**AADAC – Arylacetamide deacetylase in Bos taurus [Q0P5B7]**

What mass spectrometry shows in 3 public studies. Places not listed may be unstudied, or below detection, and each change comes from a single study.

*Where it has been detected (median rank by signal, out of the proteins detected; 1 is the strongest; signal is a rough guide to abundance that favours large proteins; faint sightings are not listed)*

- kidney	#490 of 5200 (1 study)
- liver	#190 of 720 (1 study)

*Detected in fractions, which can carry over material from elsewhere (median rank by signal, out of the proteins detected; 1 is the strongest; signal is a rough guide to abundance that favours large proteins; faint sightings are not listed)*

- liver, membranes	#120 of 1000 (1 study)